# Proteins co-purifying with Strep/FLAG-tagged TTC30A versus control purifications in human HEK293T cells

TTC30A (IFT70A) belongs to the intraflagellar transport complex B, which is needed to build and maintain cilia and to move signalling proteins into them. Strep/FLAG-tagged TTC30A was isolated from HEK293T cells on Strep-Tactin beads. These purifications were compared with identical purifications from control cells to find its binding partners. PKA, the cAMP-dependent protein kinase, is a negative regulator of Sonic hedgehog signalling at the cilium.

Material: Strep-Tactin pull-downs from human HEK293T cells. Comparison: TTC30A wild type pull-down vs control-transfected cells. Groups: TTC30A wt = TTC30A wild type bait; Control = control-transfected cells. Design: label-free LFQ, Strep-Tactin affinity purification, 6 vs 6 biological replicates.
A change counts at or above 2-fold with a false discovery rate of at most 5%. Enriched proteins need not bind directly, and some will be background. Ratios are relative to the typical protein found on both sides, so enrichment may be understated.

Of 1525 proteins tested, 15 were enriched.

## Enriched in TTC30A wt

| Gene name | Factor | Same direction in |
| --- | --- | --- |
| IFT172 | 900x | 6/6 |
| IFT74 | 420x | 6/6 |
| IFT52 | 340x | 6/6 |
| IFT81 | 200x | 6/6 |
| IFT27 | 160x | 6/6 |
| IFT25 | 40x | 6/6 |
| PRKAR1B | 2.7x | 4/4 |
| LIAT1 | 2.4x | 6/6 |
| AMOT | 2.1x | 6/6 |
| ISOC1 | 2x | 6/6 |

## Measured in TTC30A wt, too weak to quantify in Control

| Gene name | Replicates detected |
| --- | --- |
| IFT88 | 6/6 |
| IFT56 | 6/6 |
| IFT22 | 6/6 |
| IFT80 | 6/6 |
| IFT20 | 6/6 |

Both parts of the IFT-B complex are enriched: core subunits such as IFT88, IFT81, IFT74 and IFT52, and peripheral subunits including IFT172, IFT80 and IFT20. A regulatory subunit of protein kinase A, PRKAR1B, is also modestly enriched. It points to a link between TTC30A and cAMP signalling.